**At1g27690, (thale cress) hypothetical protein in Arabidopsis thaliana [AT1G27690]**

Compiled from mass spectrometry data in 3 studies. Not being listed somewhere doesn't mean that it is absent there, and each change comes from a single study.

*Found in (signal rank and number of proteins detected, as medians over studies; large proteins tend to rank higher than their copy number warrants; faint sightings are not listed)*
- embryo  no. 97 of 1900 (1 study)

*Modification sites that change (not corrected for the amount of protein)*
- K180 ubiquitination (K-ε-GG) (AT1G27690): dexamethasone (10 µM, 6 h, VND7 induction) vs mock, in VND7-VP16-GR line — 10-day-old Arabidopsis thaliana seedlings — 2.7× higher (n=4)
- S24 and/or S26 phosphorylation (AT1G27690): phosphate vs phosphate-starved — Arabidopsis thaliana suspension cell cultures — 8.7× higher (n=4)